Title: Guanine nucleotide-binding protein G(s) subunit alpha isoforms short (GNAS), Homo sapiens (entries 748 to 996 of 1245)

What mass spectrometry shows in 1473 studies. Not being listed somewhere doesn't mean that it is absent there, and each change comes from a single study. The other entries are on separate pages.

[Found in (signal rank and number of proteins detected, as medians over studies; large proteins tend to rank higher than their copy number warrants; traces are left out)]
  UT-7 cells [rank 2200 of 5900 (1 study)]
  SIG-M5 cells [rank 2200 of 5800 (1 study)]
  low-grade serous ovarian carcinoma cell lines [rank 2100 of 5500 (1 study)]
  iPSC-derived retinal pigment epithelium [rank 2500 of 7600 (1 study)]
  NCI-H1568 cells [rank 2400 of 7200 (1 study)]
  meibomian gland carcinoma cells [rank 1700 of 3800 (1 study)]
  MM6 cells [rank 2200 of 5900 (1 study)]
  LS1034 cells [rank 2500 of 7900 (1 study)]
  brainstem organoids [rank 1600 of 3000 (1 study)]
  Burkitt lymphoma tumor [rank 2000 of 4900 (1 study)]
  Huh7 cells (Homo sapiens with MERS coronavirus) [rank 2400 of 6900 (1 study)]
  mural thrombus [rank 1200 of 1700 (1 study)]
  HaCaT cells (Homo sapiens with Human alphaherpesvirus 1) [rank 2200 of 5800 (1 study)]
  Ramos cells [rank 2000 of 4500 (5 studies, 800 to 2300)]
  RMG-1 cells [rank 1500 of 2500 (1 study)]
  OE33 cells [rank 2000 of 4600 (2 studies, 1900 to 2000)]
  pleura [rank 2200 of 5500 (1 study)]
  CHME3 cells [rank 1800 of 3800 (1 study)]
  hepatocytes [rank 1900 of 4300 (6 studies, 1700 to 2600)]
  THP-1 macrophages [rank 2100 of 4900 (7 studies, 1200 to 2700)]
  Expi293F cells [rank 1700 of 3400 (1 study)]
  intracellular in epithelial cells (Pseudomonas aeruginosa with Homo sapiens) [rank 1900 of 4200 (1 study)]
  monocytes [rank 1600 of 3000 (3 studies, 1100 to 2400)]
  peripheral blood leukocytes [rank 1900 of 4100 (1 study)]
  CD34+ hematopoietic stem/progenitor cells [rank 2500 of 7000 (1 study)]
  Patu-T cells [rank 1600 of 2800 (1 study)]
  SK-MEL-239 cells [rank 2100 of 4700 (1 study)]
  HCA2 fibroblasts [rank 1400 of 2000 (1 study)]
  OMM2.5 cells [rank 1800 of 3400 (1 study)]
  germinal vesicle oocytes [rank 2400 of 6000 (1 study)]
  K562 cells [rank 2400 of 6200 (17 studies, middle half 2100 to 2800)]
  U937 cells [rank 2400 of 6100 (4 studies, 2200 to 2800)]
  HEL92.1.7 cells [rank 2400 of 5800 (1 study)]
  CD8+ T cells [rank 1600 of 2600 (3 studies, 1500 to 1900)]
  activated CD4+ T cells [rank 1800 of 3400 (1 study)]
  dorsolateral prefrontal cortex [rank 1700 of 2800 (1 study)]
  conventional CD4+ T cells [rank 1700 of 3000 (1 study)]
  BeWo b30 cells [rank 2000 of 4000 (1 study)]
  EOL-1 cells [rank 2500 of 5900 (1 study)]
  SET-2 cells [rank 2500 of 5900 (1 study)]
  OV81.2 cells [rank 2700 of 7200 (1 study)]
  CD3+ T cells [rank 1800 of 3100 (1 study)]
  hematopoietic stem cells [rank 1900 of 3500 (1 study)]
  blood platelets [rank 2000 of 3700 (2 studies, 1800 to 2100)]
  UMRC-2 cells [rank 1600 of 2400 (1 study)]
  gingival crevicular fluid (Homo sapiens with microbial community) [rank 1600 of 2500 (1 study)]
  trophectoderm-like cells [rank 3000 of 8600 (1 study)]
  hepatic progenitor cells [rank 1900 of 3400 (1 study)]
  diffuse intrinsic pontine glioma cells [rank 1700 of 2600 (1 study)]
  WM-266-4 cells [rank 1600 of 2500 (1 study)]
  cartilage chondrocytes [rank 1800 of 3100 (1 study)]
  MDA-MB-415 cells [rank 2100 of 4000 (1 study)]
  cultured breast cell line [rank 2700 of 6900 (1 study)]
  low-density neutrophils [rank 1900 of 3200 (1 study)]
  testis [rank 2500 of 5700 (1 study)]
  regulatory T cells [rank 1900 of 3100 (1 study)]
  OE19 cells [rank 1900 of 3200 (1 study)]
  SK-N-SH cells (Homo sapiens with Severe acute respiratory syndrome coronavirus 2) [rank 2300 of 4600 (1 study)]
  K029A cells [rank 2800 of 6600 (1 study)]
  2102Ep cells [rank 1900 of 3200 (1 study)]
  luminal progenitor cells [rank 2600 of 5800 (1 study)]
  stem cell-derived islets [rank 2400 of 4700 (1 study)]
  imBMEP-A cells [rank 2200 of 3500 (1 study)]
  acute myeloid leukemia cells [rank 2400 of 4300 (1 study)]
  HK-2 cells (Homo sapiens with Severe acute respiratory syndrome coronavirus 2) [rank 2500 of 4300 (1 study)]
  THP-1 cells (Homo sapiens with Semliki Forest virus) [rank 2600 of 4900 (1 study)]
  naive pluripotent stem cells [rank 2500 of 4300 (1 study)]
  leukemic stem/progenitor cells [rank 3500 of 7800 (1 study)]
  HEL cells [rank 3100 of 5500 (1 study)]
  hESC-derived organoids [rank 3600 of 7200 (1 study)]
  AC16 cells (Homo sapiens with Severe acute respiratory syndrome coronavirus 2) [rank 2800 of 4400 (1 study)]
  mobilized peripheral blood CD34+ cells [rank 3900 of 8300 (1 study)]
  2-cell embryo [rank 3500 of 6100 (1 study)]
  GP2d cells [rank 3600 of 6200 (1 study)]
  ovarian clear cell carcinoma cells [rank 3600 of 6100 (1 study)]
  RC-K8 cells [rank 4100 of 7800 (1 study)]
  SEM cells [rank 4200 of 8100 (1 study)]

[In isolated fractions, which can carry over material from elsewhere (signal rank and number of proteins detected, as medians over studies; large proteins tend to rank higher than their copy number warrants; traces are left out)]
  A549 cells, early endosomes (Homo sapiens with Influenza A virus) [rank 5 of 7400 (1 study)]
  A549 cells, late endosomes (Homo sapiens with Influenza A virus) [rank 8 of 7200 (1 study)]
  Kelly cells, plasma membrane [rank 12 of 3400 (1 study)]
  SH-SY5Y cells, plasma membrane [rank 34 of 4600 (1 study)]
  iPSC-derived astrocytes, extracellular vesicles [rank 39 of 2700 (1 study)]
  LAPC-4 cells, extracellular vesicles [rank 63 of 5600 (1 study)]
  SK-N-BE(2)-C cells, plasma membrane [rank 59 of 4900 (1 study)]
  NB-EBC1 cells, plasma membrane [rank 60 of 5000 (1 study)]
  IMR-5 cells, plasma membrane [rank 57 of 4500 (1 study)]
  Jurkat cells, SMA-resistant membranes [rank 42 of 1500 (1 study)]
  MCF7 cells, membrane and organelle fraction [rank 49 of 1800 (1 study)]
  OVCAR-8 cells, cell surface [rank 49 of 1300 (1 study)]
  SK-N-AS cells, plasma membrane [rank 97 of 4400 (1 study)]
  NLF cells, plasma membrane [rank 120 of 4300 (1 study)]
  NBL-S cells, plasma membrane [rank 120 of 4800 (1 study)]
  fetal cortex cerebroids, insoluble extracellular matrix fraction [rank 91 of 2500 (1 study)]
  retina, extracellular vesicles [rank 71 of 1300 (1 study)]
  ARPE-19 cells, early endosomes [rank 100 of 2600 (1 study)]
  brain white matter, myelin [rank 140 of 4600 (1 study)]
  COLO 205 cells, extracellular vesicles [rank 95 of 2100 (1 study)]
  brain, extracellular vesicles [rank 100 of 2400 (2 studies, 56 to 150)]
  SH-SY5Y cells, cell surface [rank 100 of 2300 (1 study)]
  MOLM-14 cells, extracellular vesicles [rank 130 of 2800 (1 study)]
  PANC-1 cells, extracellular vesicles [rank 130 of 2500 (1 study)]
  MDA-MB-231 cells, extracellular vesicles [rank 110 of 1800 (7 studies, 90 to 160)]
  lung adenocarcinoma cell lines, membranes [rank 120 of 2200 (1 study)]
  metastatic melanoma tissue, extracellular vesicles [rank 210 of 6000 (1 study)]
  SW480 cells, extracellular vesicles [rank 110 of 1600 (2 studies)]
  SH-SY5Y cells, mitochondria [rank 160 of 3000 (1 study)]
  HT-29 cells, extracellular vesicles [rank 140 of 2300 (1 study)]
  Caco-2 cells, membranes [rank 150 of 2600 (1 study)]
  RL95-2 cells, extracellular vesicles [rank 110 of 1400 (1 study)]
  white matter, extracellular vesicles [rank 180 of 3500 (1 study)]
  cerebral cortex, microvessels [rank 240 of 6100 (1 study)]
  trophectoderm stem cells, extracellular vesicles [rank 150 of 2300 (1 study)]
  adipocytes, extracellular vesicles [rank 99 of 920 (1 study)]
  SH-SY5Y cells, extracellular neuromelanin-like granules [rank 140 of 1900 (1 study)]
  virions (Zaire ebolavirus with Homo sapiens) [rank 190 of 3300 (1 study)]
  foreskin fibroblasts, nucleus [rank 220 of 4500 (1 study)]
  SK-BR-3 cells, membranes [rank 170 of 2500 (1 study)]
  glioblastoma cells, mitochondria-associated membranes [rank 300 of 7500 (1 study)]
  MCF7 cells, extracellular vesicles [rank 160 of 2000 (5 studies, 83 to 440)]
  glioma cells, extracellular vesicles [rank 110 of 980 (1 study)]
  vascular smooth muscle cells, extracellular vesicles [rank 220 of 3900 (1 study)]
  HIPEC cells, extracellular vesicles [rank 170 of 2200 (1 study)]
  PLB-985 cells, extracellular vesicles [rank 140 of 1500 (1 study)]
  retina, RIPA buffer extract [rank 250 of 4600 (1 study)]
  prefrontal cortex, large extracellular vesicles [rank 120 of 1100 (1 study)]
  DOK cells, migrasomes [rank 180 of 2300 (1 study)]
  PLB-985 cells, extracellular vesicles (Homo sapiens with Aspergillus fumigatus) [rank 150 of 1500 (1 study)]
  NGP cells, plasma membrane [rank 290 of 5500 (1 study)]
  lens, urea-insoluble fraction [rank 80 of 400 (1 study)]
  H1299 cells, nuclear inclusions [rank 230 of 3300 (1 study)]
  ARPE-19 cells, extracellular vesicles [rank 170 of 1700 (1 study)]
  HIPEC cells, extracellular vesicles (Homo sapiens with Human betaherpesvirus 5) [rank 190 of 2300 (1 study)]
  PC-3 cells, extracellular vesicles [rank 130 of 1000 (3 studies, 84 to 920)]
  MCF7 cells, nucleus [rank 130 of 980 (1 study)]
  nasal epithelial cells, mucus [rank 260 of 4000 (1 study)]
  subventricular zone, extracellular matrix [rank 110 of 700 (1 study)]
  red blood cells, membranes [rank 120 of 770 (2 studies, 100 to 140)]
  HCT116 cells, membranes [rank 280 of 3800 (1 study)]
  red blood cells, membrane vesicles [rank 91 of 410 (1 study)]
  brain microvascular endothelial cells, extracellular vesicles [rank 180 of 1500 (1 study)]
  IMR-90 cells, insoluble fraction [rank 390 of 7300 (1 study)]
  urine, extracellular vesicles [rank 160 of 1100 (9 studies, middle half 130 to 180)]
  MM.1S cells, cell surface [rank 260 of 2900 (1 study)]
  iPSC-derived cortical neurons, insoluble fraction [rank 280 of 3200 (1 study)]
  Jurkat cells, extracellular vesicles [rank 270 of 3100 (2 studies, 120 to 420)]
  bronchial epithelial cells, mucus [rank 310 of 4000 (1 study)]
  HEK293T cells, lysosomes [rank 260 of 2700 (1 study)]
  amniotic fluid, extracellular vesicles [rank 290 of 3400 (3 studies, 180 to 330)]
  Caco-2 cells, extracellular vesicles [rank 200 of 1700 (1 study)]
  HepG2 cells, mitochondria [rank 200 of 1700 (1 study)]
  brain microvascular endothelial cells, extracellular vesicles (Homo sapiens with Escherichia coli) [rank 180 of 1200 (1 study)]
  kidney tubulointerstitium, cellular fraction [rank 240 of 2000 (1 study)]
  ARPE-19 cells, late endosomes [rank 270 of 2400 (1 study)]
  stromal vascular fraction, extracellular vesicles [rank 110 of 390 (1 study)]
  saliva, extracellular vesicles [rank 160 of 900 (2 studies, 140 to 190)]
  prefrontal cortex, small extracellular vesicles [rank 120 of 440 (1 study)]
  HEK293T cells, extracellular vesicles [rank 270 of 2300 (4 studies, 160 to 340)]
  HCT116 cells, extracellular vesicles [rank 140 of 630 (1 study)]
  aortic valve, extracellular vesicles [rank 170 of 900 (1 study)]
  Ewing sarcoma xenograft tumors, plasma membrane (Homo sapiens with Mus musculus) [rank 250 of 1800 (1 study)]
  HEK293 cells, mitochondria [rank 330 of 3100 (6 studies, 260 to 420)]
  carotid atherosclerotic plaque, extracellular vesicles [rank 190 of 980 (2 studies, 150 to 220)]
  angular gyrus, Sarkosyl-soluble fraction [rank 380 of 4000 (1 study)]
  seminal plasma, extracellular vesicles [rank 280 of 2200 (1 study)]
  LoVo cells, extracellular vesicles [rank 270 of 2000 (1 study)]
  HEK293T cells, microsomes [rank 490 of 6400 (1 study)]
  NCCIT cells, membranes [rank 360 of 3400 (1 study)]
  cardiac progenitor cells, extracellular vesicles [rank 200 of 960 (2 studies, 170 to 220)]
  spinal cord, synaptoneurosomes [rank 470 of 5500 (1 study)]
  cerebral organoids, extracellular vesicles [rank 230 of 1300 (1 study)]
  frontal cortex, extracellular matrix [rank 200 of 900 (1 study)]
  fetal cortex cerebroids, cellular CHAPS-soluble fraction [rank 340 of 2700 (1 study)]
  regulatory T cells, extracellular vesicles [rank 190 of 840 (1 study)]
  myoblasts, membranes [rank 370 of 3000 (1 study)]
  MRC-5 cells, membranes [rank 360 of 2800 (1 study)]
  frontal cortex, sarkosyl-insoluble fraction [rank 330 of 2100 (1 study)]
  cerebral cortex, synaptoneurosomes [rank 530 of 5400 (1 study)]
  fibroblasts, organelles [rank 600 of 6700 (1 study)]
  A3.01 cells, extracellular vesicles [rank 200 of 770 (1 study)]
  iPSC-derived motor neurons, synaptosomes [rank 430 of 3300 (1 study)]
  HAP1 cells, mitochondria [rank 400 of 2700 (1 study)]
  REH cells, nucleus [rank 280 of 1400 (1 study)]
  placental mesenchymal stromal cells, extracellular vesicles [rank 230 of 880 (1 study)]
  breast adipose tissue, extracellular vesicles [rank 370 of 2300 (1 study)]
  rhabdomyosarcoma cells, membranes [rank 520 of 4500 (1 study)]
  U2OS cells, mitochondrial membranes [rank 470 of 3600 (1 study)]
  Expi293F cells, extracellular vesicles [rank 420 of 2900 (1 study)]
  natural killer cells, extracellular vesicles [rank 210 of 700 (1 study)]
  AGS cells, extracellular vesicles (Homo sapiens with Helicobacter pylori) [rank 320 of 1600 (1 study)]
  cerebral cortex, insoluble fraction [rank 280 of 1200 (1 study)]
  NCI-H2081 cells, culture medium [rank 310 of 1400 (1 study)]
  brain microvessels, microvessels [rank 330 of 1600 (1 study)]
  AMO-1 cells, cell surface [rank 480 of 3300 (2 studies, 220 to 740)]
  middle frontal gyrus, membranes [rank 340 of 1700 (1 study)]
  K562 cells, lysosomal insoluble fraction [rank 500 of 3600 (1 study)]
  HFFF-TERT fibroblasts, cell surface [rank 360 of 1900 (2 studies, 290 to 430)]
  KE-37 cells, centrosomes [rank 460 of 3000 (1 study)]
  fibroblasts, organelles (Homo sapiens with Murine respirovirus) [rank 690 of 6700 (1 study)]
  cingulate gyrus, sarkosyl-insoluble fraction [rank 280 of 1100 (1 study)]
  LNCaP cells, extracellular vesicles [rank 530 of 3800 (1 study)]
  virions (Human betaherpesvirus 5 with Homo sapiens) [rank 410 of 2300 (2 studies, 300 to 520)]
  fetal cortex cerebroids, soluble ECM fraction [rank 460 of 2800 (1 study)]
  RPE-1 cells, cell-derived extracellular matrix [rank 300 of 1200 (1 study)]
  MCF10A cells, extracellular vesicles [rank 340 of 1500 (2 studies, 160 to 520)]
  AGS cells, extracellular vesicles [rank 330 of 1400 (1 study)]
  K562 cells, lysosomes [rank 540 of 3700 (1 study)]
  HEK293 cells, chromatin [rank 600 of 4500 (1 study)]
  PNT2 cells, membranes [rank 500 of 3000 (1 study)]
  MIA PaCa-2 cells, membranes [rank 440 of 2300 (1 study)]
  CD4+ T cells, extracellular vesicles [rank 290 of 1000 (1 study)]
  adipocytes, mitochondria [rank 420 of 2000 (1 study)]
  BJ fibroblasts, protein aggregates [rank 370 of 1500 (1 study)]
  apoptotic bodies, extracellular vesicles [rank 470 of 2200 (1 study)]
  HEK293 cells, exported nanoparticle-condensate complexes [rank 500 of 2500 (1 study)]
  HEK293T cells, REEP5-positive ER membrane vesicles [rank 610 of 3700 (1 study)]
  primary NK cells, extracellular vesicles [rank 420 of 1700 (1 study)]
  ascites, extracellular vesicles [rank 390 of 1500 (1 study)]
  SHEP21N cells, membranes [rank 580 of 3200 (1 study)]
  engineered vascular tissue, ECM-enriched extract (guanidine) [rank 910 of 7800 (1 study)]
  IMR-90 cells, soluble fraction [rank 880 of 7100 (1 study)]
  HEK293F cells, microsomes [rank 630 of 3500 (1 study)]
  AC16 cells, extracellular vesicles [rank 480 of 2000 (1 study)]
  RPMI 8226 cells, cell surface [rank 630 of 3400 (1 study)]
  PC-3 cells, membranes [rank 730 of 4600 (1 study)]
  C91/PL cells, virions (Homo sapiens with Human T-lymphotropic virus 1) [rank 500 of 2100 (1 study)]
  BEAS-2B cells, nucleus [rank 650 of 3600 (1 study)]
  N/TERT keratinocytes, cell surface [rank 580 of 2800 (1 study)]
  P493-6 cells, membranes [rank 580 of 2700 (1 study)]
  K562 cells, mitochondria insoluble fraction [rank 580 of 2700 (1 study)]
  plasma cells, cell surface [rank 670 of 3500 (1 study)]
  engineered vascular tissue, soluble extract [rank 1000 of 8100 (1 study)]
  retinal pigment epithelium, mitochondria-enriched fraction [rank 750 of 4100 (1 study)]
  Jurkat cells, nucleus [rank 510 of 1900 (1 study)]
  HBEC34-KT cells, culture medium [rank 840 of 5000 (1 study)]
  HF-TERT fibroblasts, cell surface (Homo sapiens with human cytomegalovirus) [rank 500 of 1700 (1 study)]
  HEK293 cells, Sarkosyl-soluble fraction [rank 700 of 3300 (1 study)]
  ARH-77 cells, cell surface [rank 610 of 2500 (1 study)]
  L363 cells, cell surface [rank 670 of 3000 (1 study)]
  SiHa cells, cytoplasm [rank 570 of 2200 (1 study)]
  BEL-1 cells, cell surface [rank 610 of 2300 (1 study)]
  MDA-MB-231 cells, membranes [rank 840 of 4300 (1 study)]
  T128 cells, cell surface [rank 680 of 2800 (1 study)]
  fibroblasts, mitochondria-enriched membranes [rank 730 of 3100 (1 study)]
  MOLM-13 cells, mitochondria [rank 600 of 2100 (1 study)]
  KG-1a cells, SMA-resistant membranes [rank 680 of 2700 (1 study)]
  angular gyrus, sarkosyl-insoluble fraction [rank 1100 of 7500 (1 study)]
  blood plasma, extracellular vesicles [rank 620 of 2100 (2 studies, 440 to 800)]
  RPE1 cells, chromatin [rank 920 of 4600 (1 study)]
  BLaER1 cells, chromatin [rank 980 of 4800 (1 study)]